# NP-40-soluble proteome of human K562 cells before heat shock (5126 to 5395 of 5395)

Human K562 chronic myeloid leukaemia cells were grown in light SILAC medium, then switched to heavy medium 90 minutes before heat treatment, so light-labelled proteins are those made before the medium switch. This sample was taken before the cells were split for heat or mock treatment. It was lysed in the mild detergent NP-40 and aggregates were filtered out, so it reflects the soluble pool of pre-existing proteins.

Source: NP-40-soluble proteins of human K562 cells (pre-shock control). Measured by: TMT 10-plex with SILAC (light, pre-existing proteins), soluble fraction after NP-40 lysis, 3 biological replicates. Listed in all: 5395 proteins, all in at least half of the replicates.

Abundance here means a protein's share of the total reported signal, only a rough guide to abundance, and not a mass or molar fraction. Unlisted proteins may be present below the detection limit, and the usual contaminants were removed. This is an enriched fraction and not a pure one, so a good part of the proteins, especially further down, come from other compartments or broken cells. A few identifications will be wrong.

CYB5R2 (NADH-cytochrome b5 reductase 2): 6.6 ppm; ARK2N (Protein ARK2N): 6.6 ppm; NAA38 (N-alpha-acetyltransferase 38, NatC auxiliary subunit): 6.6 ppm; PROSER2 (Proline and serine-rich protein 2): 6.6 ppm; APBA2 (Amyloid-beta A4 precursor protein-binding family A member 2): 6.5 ppm; AZI2 (5-azacytidine-induced protein 2): 6.5 ppm; ARSA (Arylsulfatase A): 6.5 ppm; OSBPL11 (Oxysterol-binding protein-related protein 11): 6.5 ppm; MIF4GD (MIF4G domain-containing protein): 6.5 ppm.
TMUB2 (Transmembrane and ubiquitin-like domain-containing protein 2): 6.5 ppm; TRAF3 (TNF receptor-associated factor 3): 6.5 ppm; PTPN18 (Tyrosine-protein phosphatase non-receptor type 18): 6.5 ppm; DOK1 (Docking protein 1): 6.5 ppm; LETMD1 (LETM1 domain-containing protein 1): 6.5 ppm; PIP5K1C (Phosphatidylinositol 4-phosphate 5-kinase type-1 gamma): 6.5 ppm; DGAT1 (Diacylglycerol O-acyltransferase 1): 6.4 ppm; JTB (Protein JTB): 6.4 ppm; ARHGAP11A (Rho GTPase-activating protein 11A): 6.4 ppm.
LONP2 (Lon protease homolog 2, peroxisomal): 6.4 ppm; SLC7A11 (Cystine/glutamate transporter): 6.4 ppm; RNF10 (E3 ubiquitin-protein ligase RNF10): 6.4 ppm; NAXD (ATP-dependent (S)-NAD(P)H-hydrate dehydratase): 6.4 ppm; UBQLN1 (Ubiquilin-1): 6.3 ppm; RBP5 (Retinol-binding protein 5): 6.3 ppm; CDIPT (CDP-diacylglycerol--inositol 3-phosphatidyltransferase): 6.3 ppm; ITPKC (Inositol-trisphosphate 3-kinase C): 6.3 ppm; DUS1L (tRNA-dihydrouridine(16/17) synthase): 6.3 ppm.
USP1 (Ubiquitin carboxyl-terminal hydrolase 1): 6.3 ppm; CETN2 (Centrin-2): 6.3 ppm; P4HA2 (Prolyl 4-hydroxylase subunit alpha-2): 6.3 ppm; SUPT20H (Transcription factor SPT20 homolog): 6.3 ppm; SIAE (Sialate O-acetylesterase): 6.3 ppm; STMN3 (Stathmin-3): 6.3 ppm; RAB3A (Ras-related protein Rab-3A): 6.3 ppm; TCP11L1 (T-complex protein 11-like protein 1): 6.2 ppm; WBP4 (WW domain-binding protein 4): 6.2 ppm.
ATG101 (Autophagy-related protein 101): 6.2 ppm; NOP2 (Probable 28S rRNA (cytosine(4447)-C(5))-methyltransferase): 6.2 ppm; TDRKH (Tudor and KH domain-containing protein): 6.2 ppm; WRAP73 (WD repeat domain 8, isoform CRA_c): 6.1 ppm; NIP7 (60S ribosome subunit biogenesis protein NIP7 homolog): 6.1 ppm; ZNF629 (Zinc finger protein 629): 6.1 ppm; TMEM223 (Transmembrane protein 223): 6.1 ppm; ZNF593 (Zinc finger protein 593): 6 ppm; CPNE2 (Copine-2): 6 ppm.
OXLD1 (Oxidoreductase-like domain-containing protein 1): 6 ppm; TIMM13 (Mitochondrial import inner membrane translocase subunit Tim13): 6 ppm; ZGPAT (Zinc finger CCCH-type with G patch domain-containing protein): 6 ppm; NCKAP5L (Nck-associated protein 5-like): 6 ppm; APBA3 (Amyloid-beta A4 precursor protein-binding family A member 3): 6 ppm; FCHSD1 (F-BAR and double SH3 domains protein 1): 6 ppm; NGDN (Neuroguidin): 6 ppm; RRAGB (Ras-related GTP-binding protein B): 5.9 ppm; ZSWIM8 (Zinc finger SWIM domain-containing protein 8): 5.9 ppm.
STK11 (Serine/threonine-protein kinase STK11): 5.9 ppm; NCOA6 (Nuclear receptor coactivator 6): 5.9 ppm; AP4E1 (AP-4 complex subunit epsilon-1): 5.8 ppm; REEP3 (Receptor expression-enhancing protein): 5.8 ppm; TARS3 (Threonine--tRNA ligase 2, cytoplasmic): 5.8 ppm; SAPCD2 (Suppressor APC domain-containing protein 2): 5.8 ppm; MAP4K5 (Mitogen-activated protein kinase kinase kinase kinase 5): 5.8 ppm; DOCK9 (Dedicator of cytokinesis protein 9): 5.8 ppm; BRD7 (Bromodomain-containing protein 7): 5.8 ppm.
ENPP3 (Ectonucleotide pyrophosphatase/phosphodiesterase family member 3): 5.7 ppm; AP1G2 (AP-1 complex subunit gamma-like 2): 5.7 ppm; RNF170 (E3 ubiquitin-protein ligase RNF170): 5.7 ppm; PMF1 (Polyamine-modulated factor 1): 5.7 ppm; CNNM4 (Metal transporter CNNM4): 5.7 ppm; GLRX5 (Glutaredoxin-related protein 5, mitochondrial): 5.6 ppm; SLC35A2 (UDP-galactose translocator): 5.6 ppm; USP38 (Ubiquitin carboxyl-terminal hydrolase 38): 5.6 ppm; BET1L (BET1-like protein): 5.6 ppm.
NOCT (Nocturnin): 5.6 ppm; C5orf24 (UPF0461 protein C5orf24): 5.5 ppm; ELF2 (ETS-related transcription factor Elf-2): 5.5 ppm; INPP5K (Inositol polyphosphate 5-phosphatase K): 5.5 ppm; SIL1 (Nucleotide exchange factor SIL1): 5.5 ppm; EPC2 (Enhancer of polycomb homolog 2): 5.5 ppm; SFXN5 (Sideroflexin-5): 5.5 ppm; AP4B1 (AP-4 complex subunit beta-1): 5.4 ppm; CREB1 (Cyclic AMP-responsive element-binding protein 1): 5.4 ppm.
ZNF672 (Zinc finger protein 672): 5.4 ppm; CIB1 (Calcium and integrin-binding protein 1): 5.4 ppm; AFAP1L1 (Actin filament-associated protein 1-like 1): 5.4 ppm; GEMIN6 (Gem-associated protein 6): 5.4 ppm; CEP41 (Centrosomal protein of 41 kDa): 5.4 ppm; NOL4L (Nucleolar protein 4-like): 5.4 ppm; MED13 (Mediator of RNA polymerase II transcription subunit 13): 5.3 ppm; MYL6B (Myosin light chain 6B): 5.3 ppm; H1-10 (Histone H1.10): 5.3 ppm.
DNAJB2 (DnaJ homolog subfamily B member 2): 5.3 ppm; ERCC4 (DNA repair endonuclease XPF): 5.2 ppm; SNX18 (Sorting nexin-18): 5.2 ppm; R3HDM1 (R3H domain-containing protein 1): 5.2 ppm; TFDP1 (Transcription factor Dp-1): 5.2 ppm; PPP6R2 (Serine/threonine-protein phosphatase 6 regulatory subunit 2): 5.2 ppm; HDAC4 (Histone deacetylase 4): 5.2 ppm; NT5DC3 (5'-nucleotidase domain-containing protein 3): 5.1 ppm; ALG14 (UDP-N-acetylglucosamine transferase subunit ALG14): 5.1 ppm.
TEFM (Transcription elongation factor, mitochondrial): 5.1 ppm; PARD3 (Partitioning defective 3 homolog): 5.1 ppm; DIPK2A (Divergent protein kinase domain 2A): 5.1 ppm; TMEM65 (Transmembrane protein 65): 5.1 ppm; ORMDL1 (ORM1-like protein 1): 5 ppm; RXRB (Retinoic acid receptor RXR-beta): 5 ppm; PPP1R12C (Protein phosphatase 1 regulatory subunit 12C): 5 ppm; PPIC (Peptidyl-prolyl cis-trans isomerase C): 5 ppm; POMGNT2 (Protein O-linked-mannose beta-1,4-N-acetylglucosaminyltransferase 2): 4.9 ppm.
FBXO3 (F-box only protein 3): 4.9 ppm; LIG4 (DNA ligase): 4.9 ppm; AGPAT4 (1-acyl-sn-glycerol-3-phosphate acyltransferase delta): 4.9 ppm; PINX1 (PIN2/TERF1-interacting telomerase inhibitor 1): 4.8 ppm; ANKRD16 (Ankyrin repeat domain-containing protein 16): 4.8 ppm; LMF2 (Lipase maturation factor 2): 4.8 ppm; ARSB (Arylsulfatase B): 4.8 ppm; COPRS (Coordinator of PRMT5 and differentiation stimulator): 4.7 ppm; CENPM (Centromere protein M): 4.7 ppm.
FMOD (Fibromodulin): 4.7 ppm; TONSL (Tonsoku-like protein): 4.7 ppm; TRIM59 (Tripartite motif-containing protein 59): 4.7 ppm; SMIM1 (Small integral membrane protein 1): 4.7 ppm; IP6K1 (Inositol hexakisphosphate kinase 1): 4.7 ppm; QSOX1 (Sulfhydryl oxidase 1): 4.7 ppm; MGAT4B (Alpha-1,3-mannosyl-glycoprotein 4-beta-N-acetylglucosaminyltransferase B): 4.6 ppm; LYSMD3 (LysM and putative peptidoglycan-binding domain-containing protein 3): 4.6 ppm; SLC20A1 (Sodium-dependent phosphate transporter 1): 4.6 ppm.
EEIG2 (EEIG family member 2): 4.6 ppm; DCP1B (mRNA-decapping enzyme 1B): 4.6 ppm; NCKIPSD (NCK-interacting protein with SH3 domain): 4.5 ppm; PLA2G15 (Group XV phospholipase A2): 4.5 ppm; KAZN (Kazrin): 4.5 ppm; PCGF5 (Polycomb group RING finger protein 5): 4.4 ppm; FBXO38 (F-box only protein 38): 4.4 ppm; MAFG (Transcription factor MafG): 4.4 ppm; NAA11 (N-alpha-acetyltransferase 11): 4.4 ppm.
AP4M1 (AP-4 complex subunit mu-1): 4.4 ppm; GORAB (RAB6-interacting golgin): 4.3 ppm; NCALD (Neurocalcin-delta): 4.3 ppm; AP1S2 (AP-1 complex subunit sigma-2): 4.3 ppm; ADIPOR1 (Adiponectin receptor protein 1): 4.3 ppm; MAN2C1 (Alpha-mannosidase 2C1): 4.3 ppm; TBC1D17 (TBC1 domain family member 17): 4.3 ppm; ORMDL3 (ORM1-like protein 3): 4.3 ppm; TRMT61B (tRNA (adenine(58)-N(1))-methyltransferase, mitochondrial): 4.3 ppm.
GEMIN2 (Gem-associated protein 2): 4.3 ppm; MLLT10 (Protein AF-10): 4.2 ppm; CASP10 (Caspase-10): 4.2 ppm; NUDT1 (Oxidized purine nucleoside triphosphate hydrolase): 4.2 ppm; SNX14 (Sorting nexin-14): 4.2 ppm; TSC1 (Hamartin): 4.2 ppm; GRN (Progranulin): 4.2 ppm; SPG11 (Spatacsin): 4.2 ppm; NUPL2 (Nucleoporin-like protein 2): 4.1 ppm.
TBC1D2B (TBC1 domain family member 2B): 4.1 ppm; RAP2C (Ras-related protein Rap-2c): 4.1 ppm; ABCA3 (ATP-binding cassette sub-family A member 3): 4.1 ppm; C15orf38-AP3S2 (Protein C15orf38-AP3S2): 4.1 ppm; WDR13 (WD repeat-containing protein 13): 4.1 ppm; RERE (Arginine-glutamic acid dipeptide (RE) repeats, isoform CRA_b): 4 ppm; SHPRH (E3 ubiquitin-protein ligase SHPRH): 4 ppm; FCSK (L-fucose kinase): 4 ppm; EDRF1 (Erythroid differentiation-related factor 1): 4 ppm.
UBE2A (Ubiquitin-conjugating enzyme E2 A): 4 ppm; RHBDD1 (Rhomboid-related protein 4): 3.9 ppm; GALT (Galactose-1-phosphate uridylyltransferase): 3.9 ppm; GPN3 (GPN-loop GTPase 3): 3.9 ppm; EIF4EBP2 (Eukaryotic translation initiation factor 4E-binding protein 2): 3.9 ppm; SLC38A2 (Sodium-coupled neutral amino acid symporter 2): 3.8 ppm; SLC9A6 (Sodium/hydrogen exchanger 6): 3.8 ppm; NANP (N-acylneuraminate-9-phosphatase): 3.8 ppm; GLYR1 (Putative oxidoreductase GLYR1): 3.8 ppm.
TMEM63A (Mechanosensitive cation channel TMEM63A): 3.7 ppm; VPS37B (Vacuolar protein sorting-associated protein 37B): 3.7 ppm; ARHGEF11 (Rho guanine nucleotide exchange factor 11): 3.7 ppm; MTF2 (Metal-response element-binding transcription factor 2): 3.7 ppm; TNIP1 (TNFAIP3-interacting protein 1): 3.7 ppm; TBC1D20 (TBC1 domain family member 20): 3.7 ppm; ZNF706 (Zinc finger protein 706): 3.7 ppm; GFOD2 (Glucose-fructose oxidoreductase domain-containing protein 2): 3.7 ppm; MLKL (Mixed lineage kinase domain-like protein): 3.7 ppm.
F13A1 (Coagulation factor XIII A chain): 3.6 ppm; CAMLG (Guided entry of tail-anchored proteins factor CAMLG): 3.6 ppm; ARHGAP15 (Rho GTPase-activating protein 15): 3.6 ppm; C1orf122 (Uncharacterized protein C1orf122): 3.6 ppm; SKAP2 (Src kinase-associated phosphoprotein 2): 3.6 ppm; KMT2B (Histone-lysine N-methyltransferase 2B): 3.5 ppm; SELK (Selenoprotein K): 3.5 ppm; DDX11L8 (Putative ATP-dependent DNA helicase DDX11-like protein 8): 3.5 ppm; NCOA1 (Nuclear receptor coactivator 1): 3.5 ppm.
ARG1 (Arginase-1): 3.5 ppm; CBLB (Cas-Br-M (Murine) ecotropic retroviral transforming sequence b, isoform CRA_a): 3.5 ppm; CAPN15 (Calpain-15): 3.5 ppm; SCART1 (Scavenger receptor cysteine-rich domain-containing protein SCART1): 3.4 ppm; MANBA (Beta-mannosidase): 3.4 ppm; RMI1 (RecQ-mediated genome instability protein 1): 3.4 ppm; MRPL55 (Large ribosomal subunit protein mL55): 3.4 ppm; HSCB (Iron-sulfur cluster co-chaperone protein HscB): 3.3 ppm; GDAP1 (Ganglioside-induced differentiation-associated protein 1): 3.3 ppm.
PPCDC (Phosphopantothenoylcysteine decarboxylase): 3.3 ppm; RASSF1 (Ras association domain-containing protein 1): 3.3 ppm; BEND3 (BEN domain-containing protein 3): 3.3 ppm; SLC30A10 (Calcium/manganese antiporter SLC30A10): 3.2 ppm; ARG2 (Arginase-2, mitochondrial): 3.2 ppm; MARF1 (Meiosis regulator and mRNA stability factor 1): 3.2 ppm; TGFBR3 (Transforming growth factor beta receptor type 3): 3.1 ppm; CYRIA (CYFIP-related Rac1 interactor A): 3.1 ppm; PJA2 (E3 ubiquitin-protein ligase Praja-2): 3.1 ppm.
CBX2 (Chromobox protein homolog 2): 3 ppm; KDM4A (Lysine-specific demethylase 4A): 3 ppm; ZNF644 (Zinc finger protein 644): 3 ppm; RFX5 (DNA-binding protein RFX5): 3 ppm; POU2F1 (POU domain protein): 3 ppm; ZFAND5 (AN1-type zinc finger protein 5): 2.9 ppm; TIMM8B (Mitochondrial import inner membrane translocase subunit Tim8 B): 2.9 ppm; DNMBP (Dynamin-binding protein): 2.9 ppm; PANX1 (Pannexin-1): 2.9 ppm.
PWWP2A (PWWP domain-containing protein 2A): 2.9 ppm; ACP2 (Lysosomal acid phosphatase): 2.8 ppm; SCLT1 (Sodium channel and clathrin linker 1): 2.8 ppm; SHFL (Repressor of yield of DENV protein): 2.8 ppm; POC1B-GALNT4 (Polypeptide N-acetylgalactosaminyltransferase): 2.8 ppm; ANKRD11 (Ankyrin repeat domain-containing protein 11): 2.7 ppm; PLBD1 (Phospholipase B-like 1): 2.7 ppm; YIPF3 (Protein YIPF3): 2.7 ppm; DSP (Desmoplakin): 2.7 ppm.
KATNBL1 (KATNB1-like protein 1): 2.7 ppm; TRAF3IP1 (TRAF3-interacting protein 1): 2.7 ppm; PIGX (Phosphatidylinositol-glycan biosynthesis class X protein): 2.6 ppm; RIMOC1 (RAB7A-interacting MON1-CCZ1 complex subunit 1): 2.6 ppm; SLC38A10 (Solute carrier family 38 member 10): 2.6 ppm; PTPRJ (Receptor-type tyrosine-protein phosphatase eta): 2.6 ppm; ARRB2 (Beta-arrestin-2): 2.6 ppm; CAMKK2 (Calcium/calmodulin-dependent protein kinase kinase 2): 2.5 ppm; ZNF148 (Zinc finger protein 148): 2.5 ppm.
C12ORF57 (Protein C10): 2.5 ppm; POLR2I (DNA-directed RNA polymerase II subunit RPB9): 2.5 ppm; LACTB (Serine beta-lactamase-like protein LACTB, mitochondrial): 2.4 ppm; NFE2 (Transcription factor NF-E2 45 kDa subunit): 2.3 ppm; PAGE5 (P antigen family member 5): 2.3 ppm; OVCA2 (Esterase OVCA2): 2.2 ppm; HOOK2 (Protein Hook homolog 2): 2.1 ppm; AP5M1 (AP-5 complex subunit mu-1): 2.1 ppm; ECSIT (Evolutionarily conserved signaling intermediate in Toll pathway, mitochondrial): 2.1 ppm.
DYNLRB1 (Dynein light chain roadblock-type 1): 2.1 ppm; SLC6A8 (Sodium- and chloride-dependent creatine transporter 1): 2.1 ppm; DBF4 (Protein DBF4 homolog A): 2.1 ppm; CINP (Cyclin-dependent kinase 2-interacting protein): 2.1 ppm; SERGEF (Secretion-regulating guanine nucleotide exchange factor): 2 ppm; GPBP1 (GC-rich promoter binding protein 1, isoform CRA_c): 2 ppm; SIKE1 (Suppressor of IKBKE 1): 2 ppm; RAB28 (Ras-related protein Rab-28): 2 ppm; PRG4 (Proteoglycan 4): 2 ppm.
HEATR5A (HEAT repeat-containing protein 5A): 1.9 ppm; RAPGEF2 (Rap guanine nucleotide exchange factor 2): 1.9 ppm; PAPOLG (Poly(A) polymerase gamma): 1.8 ppm; EVL (Ena/VASP-like protein): 1.8 ppm; CHSY1 (Chondroitin sulfate synthase 1): 1.8 ppm; OSBPL2 (Oxysterol-binding protein-related protein 2): 1.8 ppm; VWDE (von Willebrand factor D and EGF domain-containing protein): 1.7 ppm; ASF1B (Histone chaperone ASF1B): 1.7 ppm; ASAP3 (Arf-GAP with SH3 domain, ANK repeat and PH domain-containing protein 3): 1.6 ppm.
INO80 (Chromatin-remodeling ATPase INO80): 1.6 ppm; CEP135 (Centrosomal protein of 135 kDa): 1.4 ppm; ARHGAP22 (Rho GTPase activating protein 22, isoform CRA_a): 1.4 ppm; DOT1L (Histone-lysine N-methyltransferase, H3 lysine-79 specific): 1.3 ppm; APOBEC3F (DNA dC->dU-editing enzyme APOBEC-3F): 1.3 ppm; SNTA1 (Alpha-1-syntrophin): 1.2 ppm; TMLHE (Trimethyllysine dioxygenase, mitochondrial): 0.76 ppm; EBAG9 (Receptor-binding cancer antigen-expressed on SiSo cells): 0.69 ppm; IFT56 (Intraflagellar transport protein 56): 0.66 ppm.